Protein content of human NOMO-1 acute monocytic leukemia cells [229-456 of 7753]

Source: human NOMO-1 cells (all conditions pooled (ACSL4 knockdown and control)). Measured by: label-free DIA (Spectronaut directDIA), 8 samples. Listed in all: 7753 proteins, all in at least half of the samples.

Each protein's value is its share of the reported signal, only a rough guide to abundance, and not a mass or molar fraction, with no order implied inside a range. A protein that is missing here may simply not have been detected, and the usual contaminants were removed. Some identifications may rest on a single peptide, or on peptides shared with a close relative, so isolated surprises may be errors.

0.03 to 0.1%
  ACAA2
  ACADM
  ACAT1
  ACLY
  ACTA2
  ACTBL2
  ACTR3
  AHSA1
  ALYREF
  ANP32A
  ANP32B
  APRT
  ARID1A
  ARPC2
  ARPC3
  ARPC5
  ATIC
  ATP1A1
  ATP5MG
  ATP5PB
  BUB3
  CACYBP
  CAPZA1
  CAPZB
  CCT5
  CCT6B
  CDC37
  CDC42
  CDK1
  COPA
  COPB2
  COTL1
  COX4I1
  CSE1L
  CYCS
  DDOST
  DDX17
  DDX21
  DDX3X
  DEK
  DHX15
  ECH1
  EDF1
  EIF2S1
  EIF3A
  EIF3B
  EIF3C
  EIF3D
  EIF3E
  EIF3H
  EIF4A3
  EIF4H
  ELAVL1
  ENSEMBL:ENSBTAP00000025008, taurus) hypothetical protein
  ENSEMBL:ENSBTAP00000034412, taurus) similar to C4b-binding protein alpha chain
  EPRS1
  ERP44
  ESD
  EWSR1
  FABP5
  FASN
  FAU
  FEN1
  FH
  FKBP4
  FUBP1
  FUS
  G6PD
  GALM
  GANAB
  GART
  GLUD1
  GOT1
  GOT2
  GPI
  GTF2F2
  GTF2I
  H2AC21
  HADHA
  HDAC1
  HDGF
  HMGB3
  HMGCS1
  HMGN3
  HNRNPA3
  HNRNPF
  HNRNPL
  HSP90AA4P
  HSPA2
  HSPA4
  IARS1
  IDE
  IDH1
  IDH2
  ILF2
  ILF3
  INPP5F
  KHDRBS1
  KHSRP
  KPNB1
  LAMP2
  LBR
  LMAN1
  LMAN2
  LMNA
  LMNB2
  LYZ
  MAT2A
  MCM2
  MCM4
  MCM5
  MCM6
  MCM7
  MIF
  MRTO4
  MT-CO2
  MTDH
  MTMR12
  MYL12B/MYL12A
  NACA
  NME1
  NNT
  NUDC
  NUDT21
  NUP210
  OLA1
  PABPN1
  PAICS
  PAK2
  PARP1
  PDHA1
  PEBP1
  PLD3
  PNP
  POLA1
  POLR1A
  POTEF
  PPIAL4C
  PPIB
  PPP1CA
  PPP2CA
  PRDX2
  PRDX3
  PRDX5
  PRPF8
  PSMA1
  PSMA4
  PSMA6
  PSMA7
  PSMA8
  PSMB4
  PSMC1
  PSMC2
  PSMD11
  PSMD2
  PTGES3
  PTPN6
  PYGL
  QARS1
  RAB11A
  RAB1B
  RAB2A
  RANBP1
  RAP1B
  RBBP4
  RBM8A
  RCC2
  RHOC
  RNPEP
  RPL10
  RPL19
  RPL3
  RPL30
  RPL34
  RPL36
  RPL38
  RPL5
  RPL9
  RPS17
  RPS21
  RPS24
  RPS26
  RPS27
  RPS5
  RTN4
  SAMHD1
  SARNP
  SDHA
  SF3B1
  SF3B2
  SF3B3
  SND1
  SNRNP70
  SNRPB
  SNRPD1
  SNRPD3
  SPTBN1
  SSB
  SSR1
  SSR4
  SSRP1
  ST13
  STARD9
  STIP1
  STT3A
  SUGT1
  TAGLN2
  TFRC
  TLN1
  TMEM33
  TOP1
  TRA2B
  TRIM28
  TUBA4A
  TUBA8
  U2AF2
  U2SURP
  UBA1
  UQCRC1
  VAPA
  VARS1
  VAT1
  VAV2
  VDAC3
  WARS1
  YARS1
  YES1
  YWHAH